Xpr1 (Solute carrier family 53 member 1), Mus musculus

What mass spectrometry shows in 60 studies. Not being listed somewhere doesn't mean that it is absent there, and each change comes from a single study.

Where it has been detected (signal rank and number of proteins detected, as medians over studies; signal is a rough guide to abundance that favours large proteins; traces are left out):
  N9 microglia — no. 1600 of 6300 (1 study)
  cortical astrocytes — no. 1700 of 6500 (1 study)
  NSC-34 cells — no. 2200 of 6300 (1 study)
  MIN6 cells — no. 2600 of 8300 (1 study)
  thoracic aorta — no. 2800 of 7900 (1 study)
  osteoclasts — no. 1900 of 3400 (1 study)
  Neuro-2a cells — no. 3400 of 7200 (2 studies, 2300 to 4500)
  hippocampus — no. 3700 of 7100 (4 studies, 3300 to 4700)
  primary neurons — no. 4200 of 9200 (1 study)
  astrocytes — no. 3700 of 6800 (2 studies, 2600 to 4900)
  brain — no. 3800 of 6900 (9 studies, middle half 3000 to 4500)
  MH22a cells — no. 3600 of 6300 (1 study)
  lung fibroblasts — no. 3900 of 7100 (1 study)
  forearm bone — no. 3700 of 6400 (1 study)
  immortalized bone marrow-derived macrophages — no. 3300 of 5100 (1 study)
  thalamus — no. 4500 of 8800 (1 study)
  CD8+ T cells — no. 4400 of 7700 (1 study)
  colon epithelial cells — no. 4200 of 6800 (1 study)
  kidney tubules — no. 4200 of 6600 (1 study)
  IMG microglial cells — no. 4600 of 7700 (2 studies, 4100 to 5100)
  bone marrow-derived macrophages — no. 4100 of 6100 (1 study)
  striatum — no. 4700 of 7800 (3 studies, 3300 to 4700)
  colon epithelium (Mus musculus with Citrobacter rodentium) — no. 4200 of 6300 (1 study)
  cerebral cortex — no. 4500 of 7000 (3 studies, 3500 to 4600)
  pelvis — no. 4300 of 6100 (1 study)
  cortical neurons — no. 4700 of 6900 (3 studies, 3300 to 5100)
  BV-2 cells — no. 5000 of 8100 (1 study)
  kidney — no. 5900 of 11000 (1 study)
  hippocampal neurons — no. 5200 of 8000 (1 study)
  embryo head — no. 5100 of 7400 (1 study)
  glomeruli — no. 6100 of 9700 (1 study)
  kidney glomerulus — no. 6100 of 8800 (1 study)
  subcutaneous adipose tissue — no. 6100 of 8700 (1 study)
  embryonic fibroblasts — no. 6200 of 8800 (1 study)
  liver — no. 7400 of 11000 (1 study)

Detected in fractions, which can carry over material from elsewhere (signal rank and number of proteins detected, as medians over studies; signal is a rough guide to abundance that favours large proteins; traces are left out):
  T-cell blasts, exosomes — no. 630 of 3100 (1 study)

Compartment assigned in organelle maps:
  plasma membrane — cortical neurons

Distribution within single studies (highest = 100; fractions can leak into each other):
  striatum 100, tectum 95, frontal cortex 95, olfactory bulb 87, down to cerebellum 48
  fractions of 4T1 cells: motile vesicles 100, large extracellular vesicles 30, blebbisomes 26, small extracellular vesicles 22, down to 2800 g pellet 11

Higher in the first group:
  whole aorta of Srf-floxed mice treated with tamoxifen | smooth muscle Srf knockout vs Cre-negative control | 1.8-fold (n=6)
  membrane fraction of bone marrow cells from INR leukemic mice co-cultured with bone marrow endothelial cells | Compound 27 Elovl1 inhibitor (7 days) vs vehicle | 1.5-fold (n=3)
  primary CD4+ T cells from mice transduced with an empty vector | CD3/CD28 activation for 48 h vs non-stimulated, empty vector | quantified only in Control 48 h (n=4)
  kidney of C57BL/6J mice | 4 weeks vs 1 week of age | 1.6-fold (n=10)
  cultured primary mouse mast cells | IL-4 and IL-33 vs untreated | quantified only in IL-4 + IL-33 (n=4)
  cultured primary mouse mast cells | IgE, IL-4 and IL-33 vs untreated | quantified only in IgE + IL-4 + IL-33 (n=4)
  neocortex lysate of CD-1 mice | E15.5 vs E14 | 5.1-fold (n=3)
  sorted male germ cells from mouse testis | zygotene vs leptotene spermatocytes | 1.7-fold (n=3)

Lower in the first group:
  bone marrow-derived macrophages differentiated in vitro with M-CSF from C57BL/6J mice | LPS (10 ng/ml, 24 h) vs untreated | 2.1-fold (n=4)
  EpCAM+ colonic epithelial cells sorted from distal colon of C57BL/6 mice | wild-type C. rodentium-attached cells (6 dpi) vs uninfected | 2-fold (n=3)
  EpCAM+ colonic epithelial cells sorted from distal colon of C57BL/6 mice | CRM12 C. rodentium-attached cells (6 dpi) vs uninfected | 1.9-fold (n=3)
  immortalized adult-derived mouse microglial (IMG) cells | LPS (24 h) vs untreated, in wild type cells | 1.8-fold (n=3)
  intestinal epithelial cells isolated from the colon of mice | wild-type Citrobacter rodentium infection vs uninfected | 1.5-fold (n=2)

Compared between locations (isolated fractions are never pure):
  extracellular vesicles from mouse 4T1 breast cancer cells | MoVes vs small EVs | 4.4-fold higher (n=3)
  extracellular vesicles from mouse 4T1 breast cancer cells | MoVes vs large EVs | 2.8-fold higher (n=3)
  Mus musculus | cerebellum vs frontal cortex | 1.9-fold lower (n=8)
  Mus musculus | liver vs brain | 2.6-fold lower (n=2)
  Mus musculus T-cell blasts | exosomes vs parental cell lysate | 72-fold higher (n=3)